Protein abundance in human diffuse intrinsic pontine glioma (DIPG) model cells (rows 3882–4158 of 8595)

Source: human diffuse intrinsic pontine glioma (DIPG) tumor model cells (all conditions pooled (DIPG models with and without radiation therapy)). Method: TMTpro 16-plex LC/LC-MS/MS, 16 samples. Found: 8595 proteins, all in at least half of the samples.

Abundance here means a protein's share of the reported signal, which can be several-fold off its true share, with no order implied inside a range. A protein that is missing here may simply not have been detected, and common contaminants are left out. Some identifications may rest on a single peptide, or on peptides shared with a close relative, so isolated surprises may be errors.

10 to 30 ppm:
A0A142I7X2 (NUP98/PHF23 fusion 2 protein); AAK1; ABCB10; ABCF3; ABHD10; ACAA1; ACOT8; ACSF2; ACSL6; ACTR10; AGAP1; AHNAK2; AIDA; AKAP13; ARAF; ARHGAP12; ARHGAP21; ARHGAP25.
ARHGAP35; ARHGAP42; ARHGEF40; ARMC10; ASPSCR1; ATE1; ATG4B; ATP11C; ATRN; BCAN; BORCS5; C1orf21; CAMSAP1; CAVIN1; CBX4; CCDC167; CCNH; CD99.
CDH4; CEP170B; CHMP2B; CIAO2B; CKS2; CLCN7; CNTNAP1; COA7; COG2; COG4; COG5; COG6; COL11A1; COX7A2L; CWF19L1; CYB5R1; DCAF13; DCTN5.
DDX10; DDX47; DHX36; DUS3L; DUSP12; EEF2K; EIF4E2; ERCC4; ERF; EXOC6B; EXOC8; EXOSC5; EZH2; FABP3; FAM3C; FANCD2; FHL3; FMNL3.
FN3K; FNBP1L; FOCAD; FTSJ1; FYTTD1; GCAT; GFM2; GLRX5; GLYR1; GNPDA2; GOLM2; GPATCH8; GPSM2; GRB10; H7C417 (Mitochondrial 18 kDa protein); HAUS5; HDAC6; HEBP2.
HERC5; HLCS; HMGN5; HMMR; IFIT2; IGFBP5; ING4; IQSEC1; IRF9; ITGB5; ITGB8; JAM2; KATNA1; KATNAL1; KDM3A; KIAA1671; KIFAP3; KMT2A.
LAMA2; LANCL2; LEMD3; LGALSL; LIMD1; LIX1L; LOC392652; LOXL2; LRRC41; LTN1; LUZP1; MACROD1; MAEA; MAFG; MAFK; MAGI3; MAIP1; MANBA.
MBD2; MCAT; MCU; MCUR1; MECP2; MED1; MED14; MED23; METTL13; METTL2A; MICALL1; MIPEP; MLST8; MMAB; MNAT1; MOSPD2; MPC2; MPG.
MPHOSPH10; MRPL13; MRPL17; MRPL41; MRPL45; MRPL49; MRPS11; MRPS25; MSL1; MTHFD2L; MTX3; N4BP1; N4BP1_48643939_915aa; NAA11; NACAD; NCK2; NDUFA6; NDUFB4.
NF2; NFASC; NFIC; NKIRAS2; NPC2; OARD1; OSBPL3; OTULIN; PATL1; PAWR; PCDHB16; PCF11; PCIF1; PDCD10; PHYH; PLA2G15; PLBD2; POLR3E.
POSTN; PPIE; PPP4R1; PPP6R1; PQBP1; PRKCE; PSD3; PTPN12; Q9NW63 (V-type proton ATPase subunit D); QPCTL; RAB32; RAB3C; RAP1GAP2; RASA1; RASA4; RASAL2; RBIS; RBM19.
RBMX2; RDH13; RELL1; RFC1; RILPL1; RNF113A; RPF2; RRM2B; RSRC2; SACS; SCAMP2; SCARF2; SCOC; SCYL1; SDC2; SEPSECS; SESTD1; SETD7.
SFXN5; SIL1; SLC1A4; SLC2A3; SLC31A1; SMC5; SMPD4; SOAT1; SOX6; SOX8; SPC25; SPG21; SPIN1; SPIRE1; SS18; STK3; STK32C; STK38L.
SYNE1; SYNJ1; SYVN1; TAOK2; TARS3; TATDN1; TCEAL4; TIMM13; TMEM19; TMEM230; TMEM87A; TOMM22; TOPBP1; TREX1; TRIM2; TRIM26; TRIM32; TRIM47.
TRIM56; TRIP10; UBXN6; uc010xaz.2 (Homo sapiens Niemann-Pick disease, type C1 (NPC1), mRNA.); UNK; USP16; USP24; UTP20; VAMP7; VARS2; VAT1L; VMA21; VPS33B; VPS39; VWA8; WAPL; WASH2P; WASHC5.
WFS1; WNK2; XPC; ZFAND6; ZHX2; ZNF24; ZNF592.